VIT_18s0041g00430, Patellin-5, Vitis vinifera

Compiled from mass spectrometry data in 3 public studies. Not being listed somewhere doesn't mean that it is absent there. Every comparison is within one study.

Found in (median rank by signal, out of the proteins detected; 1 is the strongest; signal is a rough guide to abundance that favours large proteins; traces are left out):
  berry skin: no. 39 of 1000 (1 study)
  berry skin (Vitis vinifera with Vitis berlandieri with Vitis riparia): no. 42 of 1000 (1 study)
  berry skin (Vitis vinifera with Vitis labrusca): no. 67 of 820 (1 study)
  young leaf (Vitis vinifera with Grapevine red blotch virus): no. 150 of 2400 (1 study)
  young leaf: no. 150 of 2400 (1 study)
  berry mesocarp: no. 130 of 1400 (1 study)
  leaf petiole: no. 560 of 3900 (1 study)
  leaf petiole (Vitis vinifera with Grapevine red blotch virus): no. 820 of 4000 (1 study)
  leaf: no. 700 of 2900 (1 study)
  leaf (Vitis vinifera with Grapevine red blotch virus): no. 720 of 3000 (1 study)

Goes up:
  veraison vs pre-veraison, in berry mesocarp of Niagara Rosada grapevine: 2.9x (n=3)
  post-veraison vs pre-veraison, in berry mesocarp of Niagara Rosada grapevine: 1.8x (n=3)